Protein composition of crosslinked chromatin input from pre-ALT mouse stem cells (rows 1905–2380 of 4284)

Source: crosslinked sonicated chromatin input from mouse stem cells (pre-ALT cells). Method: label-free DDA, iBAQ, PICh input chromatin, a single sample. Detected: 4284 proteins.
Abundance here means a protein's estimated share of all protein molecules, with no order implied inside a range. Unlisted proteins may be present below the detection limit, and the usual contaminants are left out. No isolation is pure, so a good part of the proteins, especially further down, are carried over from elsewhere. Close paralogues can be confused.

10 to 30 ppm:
Aacs (Acetoacetyl-CoA synthetase); Aars2 (Alanine--tRNA ligase, mitochondrial); Abcc4 (ATP-binding cassette sub-family C member 4); Acadvl (Very long-chain specific acyl-CoA dehydrogenase, mitochondrial); Acin1 (Apoptotic chromatin condensation inducer in the nucleus); Aco1 (Cytoplasmic aconitate hydratase); Acot1/Acot2 (Acyl-coenzyme A thioesterase 1); Acot8 (Acyl-coenzyme A thioesterase 8); Acsl1/Acsl5 (Long-chain-fatty-acid--CoA ligase 1); Adprs (ADP-ribosylhydrolase ARH3); Afdn (Afadin); Ago2 (Protein argonaute-2); Ajuba (LIM domain-containing protein ajuba); Akap8 (A-kinase anchor protein 8); Akirin2 (Akirin-2); Akr7a2 (Aflatoxin B1 aldehyde reductase member 2).
Alkbh5 (RNA demethylase ALKBH5); Ampd2 (AMP deaminase 2); Anapc4 (Anaphase-promoting complex subunit 4); Ankrd17 (Ankyrin repeat domain-containing protein 17); Ap3d1 (AP-3 complex subunit delta-1); Apool (MICOS complex subunit Mic27); Arfgap2 (ADP-ribosylation factor GTPase-activating protein 2); Arhgef1 (Rho guanine nucleotide exchange factor 1); Arid1a (AT-rich interactive domain-containing protein 1A); Arl2bp (ADP-ribosylation factor-like protein 2-binding protein); Arl6ip6 (ADP-ribosylation factor-like protein 6-interacting protein 6); Armc8 (Armadillo repeat-containing protein 8); Armt1 (Damage-control phosphatase ARMT1); Arpc5l (Actin-related protein 2/3 complex subunit 5-like protein); Asah1 (Acid ceramidase); Asdurf (Asnsd1 upstream reading frame).
Atp2b1 (Plasma membrane calcium-transporting ATPase 1); Atp6v1g1 (V-type proton ATPase subunit G 1); Atpaf2 (ATP synthase mitochondrial F1 complex assembly factor 2); Atrx (Transcriptional regulator ATRX); Aurka (Aurora kinase A); Bag4 (BAG family molecular chaperone regulator 4); Bcas3 (BCAS3 microtubule associated cell migration factor); Bcl7b/Bcl7a/Bcl7c (B-cell CLL/lymphoma 7 protein family member B); Birc5 (Baculoviral IAP repeat-containing protein 5); Bop1 (Ribosome biogenesis protein BOP1); Bptf (Bromodomain PHD finger transcription factor); Btaf1 (B-TFIID TATA-box binding protein associated factor 1); Capn1 (Calpain-1 catalytic subunit); Castor1 (Cytosolic arginine sensor for mTORC1 subunit 1); Ccar2 (Cell cycle and apoptosis regulator protein 2); Ccdc6 (Coiled-coil domain-containing protein 6).
Ccdc9 (Coiled-coil domain-containing protein 9); Ccnk (Cyclin-K); Cdc20 (Cell division cycle protein 20 homolog); Cdipt (CDP-diacylglycerol--inositol 3-phosphatidyltransferase); Cep131 (Centrosomal protein of 131 kDa); Cetn2 (Centrin-2); Cfap298 (Cilia- and flagella-associated protein 298); Chlsn (Cholesin); Cirbp (Cold-inducible RNA-binding protein); Cks1b (Cyclin-dependent kinases regulatory subunit 1); Clasp2 (CLIP-associating protein 2); Clns1a (Methylosome subunit pICln); Cnn2 (Calponin-2); Cnot10 (CCR4-NOT transcription complex subunit 10); Cnot8 (CCR4-NOT transcription complex subunit 8); Coasy (Bifunctional coenzyme A synthase).
Cog4 (Conserved oligomeric Golgi complex subunit 4); Cog7 (Conserved oligomeric Golgi complex subunit 7); Col18a1 (Collagen alpha-1(XVIII) chain); Coq9 (Ubiquinone biosynthesis protein COQ9, mitochondrial); Coro1a (Coronin-1A); Cox6b1 (Cytochrome c oxidase subunit 6B1); Cpsf1 (Cleavage and polyadenylation specificity factor subunit 1); Cpt2 (Carnitine O-palmitoyltransferase 2, mitochondrial); Crkl (Crk-like protein); Crmp1 (Dihydropyrimidinase-related protein 1); Cryz (Quinone oxidoreductase); Cryzl1 (Quinone oxidoreductase-like protein 1); Cst3 (Cystatin-C); Cstf1 (Cleavage stimulation factor subunit 1); Cstf2t (Cleavage stimulation factor subunit 2 tau variant); Cul2 (Cullin-2).
Cwc22 (Pre-mRNA-splicing factor CWC22 homolog); Cwf19l1 (CWF19-like protein 1); Dars2 (Aspartate--tRNA ligase, mitochondrial); Dctd (Deoxycytidylate deaminase); Dda1 (DET1- and DDB1-associated protein 1); Ddx3y (ATP-dependent RNA helicase DDX3Y); Ddx41 (Probable ATP-dependent RNA helicase DDX41); Ddx56 (Probable ATP-dependent RNA helicase DDX56); Decr1 (2,4-dienoyl-CoA reductase [(3E)-enoyl-CoA-producing], mitochondrial); Dennd10 (DENN domain-containing protein 10); Dffa (DNA fragmentation factor subunit alpha); Dhrs4 (Dehydrogenase/reductase SDR family member 4); Dhx8 (ATP-dependent RNA helicase DHX8); Dimt1 (Dimethyladenosine transferase); Dlg1 (Disks large homolog 1); Dmrtc1c2 (DMRT-like family C1c1).
Dnajc13 (DnaJ heat shock protein family (Hsp40) member C13); Dnajc17 (DnaJ homolog subfamily C member 17); Dnajc19 (Mitochondrial import inner membrane translocase subunit TIM14); Dnajc9 (DnaJ homolog subfamily C member 9); Dnttip2 (Deoxynucleotidyltransferase terminal-interacting protein 2); Dpf2 (Zinc finger protein ubi-d4); Dpysl3 (Dihydropyrimidinase-related protein 3); Dusp12 (Dual specificity protein phosphatase 12); Dvl2 (Segment polarity protein dishevelled homolog DVL-2); Dync1i2 (Cytoplasmic dynein 1 intermediate chain 2); Ecd (Protein ecdysoneless homolog); Ecsit (Evolutionarily conserved signaling intermediate in Toll pathway, mitochondrial); Ect2 (Protein ECT2); Edc3 (Enhancer of mRNA-decapping protein 3); Eefsec (Selenocysteine-specific elongation factor); Efhd2 (EF-hand domain-containing protein D2).
Efl1 (Elongation factor-like GTPase 1); Ehd4 (EH domain-containing protein 4); Eif1ad (Probable RNA-binding protein EIF1AD); Epcam (Epithelial cell adhesion molecule); Ephx2 (Bifunctional epoxide hydrolase 2); Eps8 (Epidermal growth factor receptor kinase substrate 8); Eral1 (GTPase Era, mitochondrial); Ergic1 (Endoplasmic reticulum-Golgi intermediate compartment protein 1); Eri1 (3'-5' exoribonuclease 1); Ero1a (ERO1-like protein alpha); Esd (S-formylglutathione hydrolase); Esyt1 (Extended synaptotagmin-1); Etnk1 (Ethanolamine kinase 1); Etv1/Etv5/Etv4 (ETS translocation variant 1); Ezh2 (Histone-lysine N-methyltransferase EZH2); Faf2 (FAS-associated factor 2).
Fam3c (Protein FAM3C); Fanci (Fanconi anemia group I protein homolog); Fbxw11 (F-box/WD repeat-containing protein 11); Fem1b (Protein fem-1 homolog B); Fermt2 (Fermitin family homolog 2); Fkbp10 (Peptidyl-prolyl cis-trans isomerase FKBP10); Fn1 (Fibronectin); Fnbp4 (Formin-binding protein 4); FPPCON_ENSBTAP00000016046; FPPCON_ENSBTAP00000018574; Fto (Alpha-ketoglutarate-dependent dioxygenase FTO); Gale (UDP-glucose 4-epimerase); Gemin4 (Gem (Nuclear organelle) associated protein 4); Gfer (FAD-linked sulfhydryl oxidase ALR); Gga3 (ADP-ribosylation factor-binding protein GGA3); Gigyf2 (GRB10-interacting GYF protein 2).
Gipc1 (PDZ domain-containing protein GIPC1); Gltp (Glycolipid transfer protein); Gm6710 (Predicted gene 14391); Gna13 (Guanine nucleotide-binding protein subunit alpha-13); Gnl2 (Nucleolar GTP-binding protein 2); Gpt2 (Alanine aminotransferase 2); Grpel2 (GrpE protein homolog 2, mitochondrial); Gsk3a (Glycogen synthase kinase-3 alpha); Gstm2 (Glutathione S-transferase Mu 2); Gtf2a1 (Transcription initiation factor IIA subunit 1); Haus4 (HAUS augmin-like complex subunit 4); Haus5 (HAUS augmin-like complex subunit 5); Helb (DNA helicase B); Hgh1 (Protein HGH1 homolog); Hibch (3-hydroxyisobutyryl-CoA hydrolase, mitochondrial); Hirip3 (HIRA-interacting protein 3).
Hk1 (Hexokinase-1); Hmces (Abasic site processing protein HMCES); Hnrnpll (Heterogeneous nuclear ribonucleoprotein L-like); Hnrnpul1 (Heterogeneous nuclear ribonucleoprotein U-like protein 1); Hook2 (Protein Hook homolog 2); Hsd17b11/Hsd17b13 (Estradiol 17-beta-dehydrogenase 11); Igbp1 (Immunoglobulin-binding protein 1); Incenp (Inner centromere protein); Ing4 (Inhibitor of growth protein 4); Ing5 (Inhibitor of growth protein 5); Ints11 (Integrator complex subunit 11); Ints2 (Integrator complex subunit 2); Ints3 (Integrator complex subunit 3); Isy1 (Pre-mRNA-splicing factor ISY1 homolog); Itpk1 (Inositol-tetrakisphosphate 1-kinase); Iws1 (Protein IWS1 homolog).
Jpt1 (Jupiter microtubule associated homolog 1); Kdm1a (Lysine-specific histone demethylase 1A); Kdm5b (Lysine-specific demethylase 5B); Kifbp (KIF-binding protein); Klf5 (Krueppel-like factor 5); Klhdc4 (Kelch domain-containing protein 4); Kpna1 (Importin subunit alpha-5); Krr1 (KRR1 small subunit processome component homolog); Lefty1 (Left-right determination factor 1); Lig3 (DNA ligase 3); Lire1 (LINE-1 retrotransposable element ORF1 protein); Lsm14a (Protein LSM14 homolog A); Luc7l (Putative RNA-binding protein Luc7-like 1); Mad1l1 (Mitotic spindle assembly checkpoint protein MAD1); Mapk14 (Mitogen-activated protein kinase 14); Mapk9 (Mitogen-activated protein kinase 9).
Marcksl1 (MARCKS-related protein); Marf1 (Meiosis regulator and mRNA stability factor 1); Mbtd1 (MBT domain-containing protein 1); Mccc2 (Methylcrotonoyl-CoA carboxylase beta chain, mitochondrial); Mcmbp (Mini-chromosome maintenance complex-binding protein); Mdp1 (Magnesium-dependent phosphatase 1); Med17 (Mediator of RNA polymerase II transcription subunit 17); Med4 (Mediator of RNA polymerase II transcription subunit 4); Mettl2 (tRNA N(3)-cytidine methyltransferase METTL2); Mms19 (MMS19 nucleotide excision repair protein homolog); Mmut (Methylmalonyl-CoA mutase, mitochondrial); Mnd1 (Meiotic nuclear division protein 1 homolog); Mob1a/Mob1b (MOB kinase activator 1A); Mob2 (MOB kinase activator 2); Mpi (Mannose-6-phosphate isomerase); Mrpl15 (Large ribosomal subunit protein uL15m).
Mrpl19 (Large ribosomal subunit protein bL19m); Mrpl2 (Large ribosomal subunit protein uL2m); Mrpl37 (Large ribosomal subunit protein mL37); Mrpl4 (Large ribosomal subunit protein uL4m); Mrpl40 (Large ribosomal subunit protein mL40); Mrpl45 (Large ribosomal subunit protein mL45); Mrps10 (Small ribosomal subunit protein uS10m); Mrps15 (Small ribosomal subunit protein uS15m); Mrps31 (Small ribosomal subunit protein mS31); Mrps35 (Small ribosomal subunit protein mS35); Mta3 (Metastasis-associated protein MTA3); Mthfd2 (Bifunctional methylenetetrahydrofolate dehydrogenase/cyclohydrolase, mitochondrial); Mtmr9 (Myotubularin-related protein 9); Myo5a (Unconventional myosin-Va); Naa35 (N-alpha-acetyltransferase 35, NatC auxiliary subunit); Nadk2 (NAD kinase 2, mitochondrial).
Naxd (ATP-dependent (S)-NAD(P)H-hydrate dehydratase); Ncdn (Neurochondrin); Ncoa5 (Nuclear receptor coactivator 5); Ncstn (Nicastrin); Ndc80 (Kinetochore protein NDC80 homolog); Ndrg2 (Protein NDRG2); Ndufa7 (NADH dehydrogenase [ubiquinone] 1 alpha subcomplex subunit 7); Ndufaf1 (Complex I intermediate-associated protein 30, mitochondrial); Ndufs2 (NADH dehydrogenase [ubiquinone] iron-sulfur protein 2, mitochondrial); Ndufs4 (NADH dehydrogenase [ubiquinone] iron-sulfur protein 4, mitochondrial); Ndufv2 (NADH dehydrogenase [ubiquinone] flavoprotein 2, mitochondrial); Nelfb (Negative elongation factor B); Nfs1 (Cysteine desulfurase); Niban2 (Protein Niban 2); Nisch (Nischarin); Nln (Neurolysin, mitochondrial).
Noc2l (Nucleolar complex protein 2 homolog); Nol6 (Nucleolar protein 6); Nol7 (U3 small nucleolar RNA-associated protein NOL7); Nomo1 (BOS complex subunit NOMO1); Nop14 (Nucleolar protein 14); Nploc4 (Nuclear protein localization protein 4 homolog); Nrbp1 (Nuclear receptor-binding protein); Nsmce3 (Non-structural maintenance of chromosomes element 3 homolog); Nt5c2 (Cytosolic purine 5'-nucleotidase); Ntan1 (Protein N-terminal asparagine amidohydrolase); Nup58 (Nucleoporin p58/p45); Nup62 (Nuclear pore glycoprotein p62); Oga (Protein O-GlcNAcase); Ogdhl (2-oxoglutarate dehydrogenase-like, mitochondrial); Ogfod1 (Prolyl 3-hydroxylase OGFOD1); Opa1 (Dynamin-like GTPase OPA1, mitochondrial).
Orc1 (Origin recognition complex subunit 1); Orc3 (Origin recognition complex subunit 3); Orc6 (Origin recognition complex subunit 6); Osgep (tRNA N6-adenosine threonylcarbamoyltransferase); Otud6b (Deubiquitinase OTUD6B); Ovca2 (Esterase OVCA2); Oxct1 (Succinyl-CoA:3-ketoacid coenzyme A transferase 1, mitochondrial); Oxsr1 (Serine/threonine-protein kinase OSR1); Pals2 (Protein PALS2); Papola (Poly(A) polymerase alpha); Parn (Poly(A)-specific ribonuclease PARN); Pbk (Lymphokine-activated killer T-cell-originated protein kinase); Pc (Pyruvate carboxylase, mitochondrial); Pcm1 (Pericentriolar material 1 protein); Pcyt2 (Ethanolamine-phosphate cytidylyltransferase); Pde12 (2',5'-phosphodiesterase 12).
Pds5a (Sister chromatid cohesion protein PDS5 homolog A); Pelo (Protein pelota homolog); Pfkfb3 (6-phosphofructo-2-kinase/fructose-2, 6-biphosphatase 3 splice variant 3); Pfkm (ATP-dependent 6-phosphofructokinase, muscle type); Pgm1 (Phosphoglucomutase-1); Pgm2 (Phosphopentomutase); Phc1 (Polyhomeotic-like protein 1); Phf6 (PHD finger protein 6); Pias4 (E3 SUMO-protein ligase PIAS4); Pinx1 (PIN2/TERF1-interacting telomerase inhibitor 1); Plcb3 (1-phosphatidylinositol 4,5-bisphosphate phosphodiesterase beta-3); Pls3 (Plastin-3); Pmf1 (Polyamine-modulated factor 1); Pnkp (Bifunctional polynucleotide phosphatase/kinase); Poglut2 (Protein O-glucosyltransferase 2); Pola1 (DNA polymerase alpha catalytic subunit).
Pola2 (DNA polymerase alpha subunit B); Pold1 (DNA polymerase delta catalytic subunit); Pold3 (DNA polymerase delta subunit 3); Pole4 (DNA polymerase epsilon subunit 4); Polr3g (DNA-directed RNA polymerase III subunit RPC7); Polr3k (DNA-directed RNA polymerase III subunit RPC10); Pom121 (Nuclear envelope pore membrane protein POM 121); Por (NADPH--cytochrome P450 reductase); Pot1 (Protection of telomeres protein 1); Pou2f1/Pou2f3/Pou2f2 (POU domain, class 2, transcription factor 1); Ppa2 (Inorganic pyrophosphatase 2, mitochondrial); Ppcs (Phosphopantothenate--cysteine ligase); Ppm1f (Protein phosphatase 1F); Ppme1 (Protein phosphatase methylesterase 1); Ppp1r10 (Serine/threonine-protein phosphatase 1 regulatory subunit 10); Ppp1r8 (Nuclear inhibitor of protein phosphatase 1).
Ppp2r5a (Serine/threonine-protein phosphatase 2A 56 kDa regulatory subunit alpha isoform); Ppp2r5e (Serine/threonine-protein phosphatase 2A 56 kDa regulatory subunit epsilon isoform); Ppp3cb (Serine/threonine-protein phosphatase 2B catalytic subunit beta isoform); Ppp4c (Serine/threonine-protein phosphatase 4 catalytic subunit); Ppp4r1 (Serine/threonine-protein phosphatase 4 regulatory subunit 1); Ppp4r2 (Serine/threonine-protein phosphatase 4 regulatory subunit 2); Ppp5c (Serine/threonine-protein phosphatase 5); Ppwd1 (Peptidylprolyl isomerase domain and WD repeat-containing protein 1); Prim1 (DNA primase small subunit); Prkar1a (cAMP-dependent protein kinase type I-alpha regulatory subunit); Prorsd1 (Prolyl-tRNA synthetase associated domain-containing protein 1); Prpf38a (Pre-mRNA-splicing factor 38A); Prpf38b (Pre-mRNA-splicing factor 38B); Prpf4 (U4/U6 small nuclear ribonucleoprotein Prp4); Prps2 (Ribose-phosphate pyrophosphokinase 2); Prxl2a (Peroxiredoxin-like 2A).
Psmb8 (Proteasome subunit beta type-8); Psme3ip1 (PSME3-interacting protein); Psmf1 (Proteasome inhibitor PI31 subunit); Psmg3 (Proteasome assembly chaperone 3); Ptbp3 (Polypyrimidine tract-binding protein 3); Ptpn1 (Tyrosine-protein phosphatase non-receptor type 1); Ptpn11 (Tyrosine-protein phosphatase non-receptor type 11); Ptpn2 (Tyrosine-protein phosphatase non-receptor type 2); Ptpn23 (Tyrosine-protein phosphatase non-receptor type 23); Pttg1 (Securin); Purb (Transcriptional regulator protein Pur-beta); Pus1 (Pseudouridylate synthase 1 homolog); Pus7 (Pseudouridylate synthase 7 homolog); Pwp1 (Periodic tryptophan protein 1 homolog); Pwwp3a (PWWP domain-containing DNA repair factor 3A); Qrich1 (Transcriptional regulator QRICH1).
Racgap1 (Rac GTPase-activating protein 1); Rad21 (Double-strand-break repair protein rad21 homolog); Rap1gds1 (Rap1 GTPase-GDP dissociation stimulator 1); Rap2c/Rap2a/Rap2b (Ras-related protein Rap-2c); Rbbp8nl (RBBP8 N-terminal like); Rbfox2/Rbfox1 (RNA binding protein fox-1 homolog 2); Rbm15 (RNA-binding protein 15); Rbm27 (RNA-binding protein 27); Rbm28 (RNA-binding protein 28); Rbm6 (RNA binding motif protein 6); Rcl1 (RNA 3'-terminal phosphate cyclase-like protein); Rdh11 (Retinol dehydrogenase 11); Rida (2-iminobutanoate/2-iminopropanoate deaminase); Riox2 (Ribosomal oxygenase 2); Rlim (E3 ubiquitin-protein ligase RLIM); Rpa3 (Replication protein A 14 kDa subunit).
Rrp15 (RRP15-like protein); Rrp1b (Ribosomal RNA processing protein 1 homolog B); Rtf1 (RNA polymerase-associated protein RTF1 homolog); Sacm1l (Phosphatidylinositol-3-phosphatase SAC1); Safb2 (Scaffold attachment factor B2); Sall1 (Sal-like protein 1); Sall2 (Sal-like protein 2); Samm50 (Sorting and assembly machinery component 50 homolog); Sap30bp (SAP30-binding protein); Scamp1 (Secretory carrier-associated membrane protein 1); Scp2 (Sterol carrier protein 2); Scrib (Protein scribble homolog); Sdad1 (Protein SDA1 homolog); Sec23a (Protein transport protein Sec23A); Sec62 (Translocation protein SEC62); Sf3a2 (Splicing factor 3A subunit 2).
Slc27a2 (Long-chain fatty acid transport protein 2); Slc35f2 (Solute carrier family 35 member F2); Slc4a1ap (Solute carrier family 4 (anion exchanger), member 1, adaptor protein); Slc7a6os (Probable RNA polymerase II nuclear localization protein SLC7A6OS); Slx9 (Ribosome biogenesis protein SLX9 homolog); Smn1 (Survival motor neuron protein); Snap29 (Synaptosomal-associated protein 29); Sntb2 (Beta-2-syntrophin); Snx3 (Sorting nexin-3); Son (Protein SON); Spout1 (28S rRNA (uridine-N(3))-methyltransferase); Srp14 (Signal recognition particle 14 kDa protein); Srrm1 (Serine/arginine repetitive matrix protein 1); Srsf4 (Serine/arginine-rich splicing factor 4); Stn1 (CST complex subunit STN1); Strbp (Spermatid perinuclear RNA-binding protein).
Stx5 (Syntaxin-5); Stx7 (Syntaxin-7); Suds3 (Sin3 histone deacetylase corepressor complex component SDS3); Tacc3 (Transforming acidic coiled-coil-containing protein 3); Taf9 (Transcription initiation factor TFIID subunit 9); Tagln (Transgelin); Tamm41 (Phosphatidate cytidylyltransferase, mitochondrial); Tars2 (Threonine--tRNA ligase, mitochondrial); Tbl2 (Transducin beta-like protein 2); Tbl3 (Transducin beta-like protein 3); Tbp/Tbpl2 (TATA-box-binding protein); Tbrg4 (FAST kinase domain-containing protein 4); Tcof1 (Treacle protein); Tefm (Transcription elongation factor, mitochondrial); Ten1 (CST complex subunit TEN1); Tet1 (Methylcytosine dioxygenase TET1).
Tfb1m (Dimethyladenosine transferase 1, mitochondrial); Tfe3 (Transcription factor E3); Tgif1 (Homeobox protein TGIF1); Thumpd3 (tRNA (guanine(6)-N(2))-methyltransferase THUMP3); Timm17b (Mitochondrial import inner membrane translocase subunit Tim17-B); Tle4 (Transducin-like enhancer protein 4); Tmco1 (Calcium load-activated calcium channel); Tmed10 (Transmembrane emp24 domain-containing protein 10); Tmem214 (Transmembrane protein 214); Tmod3 (Tropomodulin-3); Tnpo3 (Transportin-3); Tpx2 (Targeting protein for Xklp2); Trappc12 (Trafficking protein particle complex subunit 12); Trappc4 (Trafficking protein particle complex subunit 4); Trim24 (Transcription intermediary factor 1-alpha); Trim33 (E3 ubiquitin-protein ligase TRIM33).
Triml2 (Tripartite motif family-like 2); Trmt5 (tRNA (guanine(37)-N(1))-methyltransferase); Trmt6 (tRNA (adenine(58)-N(1))-methyltransferase non-catalytic subunit TRM6); Trub1 (Pseudouridylate synthase TRUB1); Tsc22d1/Tsc22d2/Tsc22d3 (TSC22 domain family protein 1); Ttc27 (Tetratricopeptide repeat protein 27); Tut1 (Speckle targeted PIP5K1A-regulated poly(A) polymerase); Twf2 (Twinfilin-2); Txndc12 (Thioredoxin domain-containing protein 12); Txndc5 (Thioredoxin domain-containing protein 5); Ube2o ((E3-independent) E2 ubiquitin-conjugating enzyme UBE2O); Ube3c (Ubiquitin-protein ligase E3C); Ubr4 (E3 ubiquitin-protein ligase UBR4); Uevld (Ubiquitin-conjugating enzyme E2 variant 3); Ufl1 (E3 UFM1-protein ligase 1); Uggt1 (UDP-glucose:glycoprotein glucosyltransferase 1).
Uhrf1 (E3 ubiquitin-protein ligase UHRF1); Unc119b (Protein unc-119 homolog B); Uqcc5 (Ubiquinol-cytochrome c reductase complex assembly factor 5); Usp15 (Ubiquitin carboxyl-terminal hydrolase 15); Usp26 (Ubiquitin carboxyl-terminal hydrolase 26); Utp18 (U3 small nucleolar RNA-associated protein 18 homolog); Utp20 (Small subunit processome component 20 homolog); Utp6 (U3 small nucleolar RNA-associated protein 6 homolog); Vapb (Vesicle-associated membrane protein-associated protein B); Vhl (von Hippel-Lindau disease tumor suppressor); Vps4b (Vacuolar protein sorting-associated protein 4B); Vrk1 (Serine/threonine-protein kinase VRK1); Vta1 (Vacuolar protein sorting-associated protein VTA1 homolog); Vwa5a (von Willebrand factor A domain-containing protein 5A); Wapl (Wings apart-like protein homolog); Washc1 (WASH complex subunit 1).
Wdr33 (pre-mRNA 3' end processing protein WDR33); Wdr43 (WD repeat-containing protein 43); Wdr70 (WD repeat-containing protein 70); Wdr89 (WD repeat-containing protein 89); Xpo4 (Exportin-4); Xpo5 (Exportin-5); Yap1 (Transcriptional coactivator YAP1); Yes1 (Tyrosine-protein kinase Yes); Yme1l1 (ATP-dependent zinc metalloprotease YME1L1); Yrdc (Threonylcarbamoyl-AMP synthase); Zc3h14 (Zinc finger CCCH domain-containing protein 14); Zc3h18 (Zinc finger CCCH domain-containing protein 18); Zc3hc1 (Zinc finger C3HC-type protein 1); Zdbf2 (DBF4-type zinc finger-containing protein 2 homolog); Zfp57 (Zinc finger protein 57); Zfr (Zinc finger RNA-binding protein).
Znf326 (DBIRD complex subunit ZNF326); Znf330 (Zinc finger protein 330).

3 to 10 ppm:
Ak6 (Adenylate kinase isoenzyme 6); Dcaf1 (DDB1- and CUL4-associated factor 1); Eif2b2 (Translation initiation factor eIF2B subunit beta); Gtf3c5 (General transcription factor 3C polypeptide 5); Ints4 (Integrator complex subunit 4); Llgl1 (Lethal(2) giant larvae protein homolog 1); Lrch4 (Leucine-rich repeat and calponin homology domain-containing protein 4); Mfap1b/Mfap1a (Microfibrillar-associated protein 1B); Sec23ip (SEC23-interacting protein); Tlk2 (Serine/threonine-protein kinase tousled-like 2).